VBA4 (Vacuolar basic amino acid transporter 4), Saccharomyces cerevisiae

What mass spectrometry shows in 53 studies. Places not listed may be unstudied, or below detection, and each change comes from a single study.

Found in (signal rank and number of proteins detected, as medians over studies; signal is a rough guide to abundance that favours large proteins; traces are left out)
cultured cells | rank 1700 of 3500 (38 studies, middle half 1400 to 2200)
colonies | rank 1600 of 2500 (1 study)

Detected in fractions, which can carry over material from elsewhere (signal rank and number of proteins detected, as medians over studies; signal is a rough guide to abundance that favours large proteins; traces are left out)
cultured cells, vacuolar membrane | rank 170 of 2600 (1 study)
cultured cells, vacuoles | rank 300 of 2000 (3 studies, 250 to 340)
cultured cells, 6,000 g pellet | rank 540 of 4000 (1 study)
cultured cells, insoluble fraction | rank 730 of 3200 (2 studies, 680 to 770)
cultured cells, 12,000 g pellet | rank 870 of 3600 (1 study)
cultured cells, carbonate-washed membranes | rank 850 of 2900 (1 study)
cultured cells, 3,000 g pellet | rank 1000 of 3900 (1 study)
cultured cells, 1,000 g pellet | rank 1100 of 3900 (1 study)

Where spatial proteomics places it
vacuole | yeast cells

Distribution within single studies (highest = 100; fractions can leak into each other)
fractions of cultured cells: carbonate-washed membranes 100, ER membranes, Rtn1 immunoisolation 51, crude membranes 47, whole 13
fractions of cultured cells: 6,000 g pellet 100, 3,000 g pellet 53, 12,000 g pellet 42, 1,000 g pellet 42, down to cytosol 4

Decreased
tunicamycin (4 h) vs untreated [wild-type Saccharomyces cerevisiae cells grown in SCD medium]: 2.4-fold (n=4)
rpn4 deletion vs wild type, both untreated [wild-type Saccharomyces cerevisiae cells grown in SCD medium]: 1.6-fold (n=4)
Zeocin vs untreated, in wild-type cells [chromatin fraction of alpha-factor G1-arrested Saccharomyces cerevisiae cells]: 1.4-fold (n=3)
42 °C for 60 min vs 25 °C, Hsf1-depleted Msn2/4-deleted cells [Saccharomyces cerevisiae cells]: 2.3-fold (n=3)
desiccated and rehydrated soluble fraction vs total lysate [clarified lysate of Saccharomyces cerevisiae BY4742 cells from log-phase culture]: 1.6-fold (n=3)
37 °C vs 23 °C in wild type [mitochondria isolated from Saccharomyces cerevisiae YPH499 cells]: 1.9-fold (n=4)

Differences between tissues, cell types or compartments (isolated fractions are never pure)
Elo3-isolated ER membranes vs whole cell lysate [Saccharomyces cerevisiae cells expressing Elo3 bait grown in SCD complete medium]: 11-fold higher (n=3)
Rtn1-isolated ER membranes vs whole cell lysate [Saccharomyces cerevisiae cells expressing Rtn1 bait grown in SCD complete medium]: 8.8-fold higher (n=3)

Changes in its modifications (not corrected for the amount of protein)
S106 phosphorylation (Q04602): starvation vs exponential growth [Saccharomyces cerevisiae BY4741 cells]: 2.8-fold lower (n=2)
S124 phosphorylation (Q04602): nitrogen starvation vs exponential growth, wild type [Saccharomyces cerevisiae wild-type cells grown in synthetic dextrose complete medium]: 1.6-fold lower (n=6)
S137 phosphorylation (Q04602): starvation vs exponential growth [Saccharomyces cerevisiae BY4741 cells]: 3.4-fold lower (n=2)
S147 phosphorylation (Q04602): nitrogen starvation vs exponential growth, wild type [Saccharomyces cerevisiae wild-type cells grown in synthetic dextrose complete medium]: 1.8-fold lower (n=6)
S160 phosphorylation (Q04602): rapamycin for 1 h vs untreated, in npr1 deletion cells [Saccharomyces cerevisiae cells grown in synthetic dextrose complete medium]: 1.8-fold lower (n=3)
S160 phosphorylation (Q04602): nitrogen starvation vs exponential growth, wild type [Saccharomyces cerevisiae wild-type cells grown in synthetic dextrose complete medium]: 2.7-fold lower (n=6)
S189 phosphorylation (Q04602): starvation vs exponential growth [Saccharomyces cerevisiae BY4741 cells]: quantified only in Exponential (n=2)
S27 and/or T30 phosphorylation (Q04602): rapamycin for 1 h vs untreated, in npr1 deletion cells [Saccharomyces cerevisiae cells grown in synthetic dextrose complete medium]: 1.9-fold lower (n=3)
S27 and/or T30 phosphorylation (Q04602): nitrogen starvation vs exponential growth, wild type [Saccharomyces cerevisiae wild-type cells grown in synthetic dextrose complete medium]: 1.8-fold lower (n=6)
S62 phosphorylation (Q04602): starvation vs exponential growth [Saccharomyces cerevisiae BY4741 cells]: quantified only in Exponential (n=2)
S69 phosphorylation (Q04602): nitrogen starvation vs exponential growth, wild type [Saccharomyces cerevisiae wild-type cells grown in synthetic dextrose complete medium]: 7.9-fold higher (n=6)
S99 phosphorylation (Q04602): 8 days of starvation vs exponential growth, both untreated [Saccharomyces cerevisiae cells grown in SD medium]: 7.1-fold higher (n=3)
S99 phosphorylation (Q04602): heat shock vs exponential growth, both untreated [Saccharomyces cerevisiae cells grown in SD medium]: 2.4-fold higher (n=3)
T84 phosphorylation (Q04602): heat shock vs exponential growth, both untreated [Saccharomyces cerevisiae cells grown in SD medium]: 2-fold higher (n=3)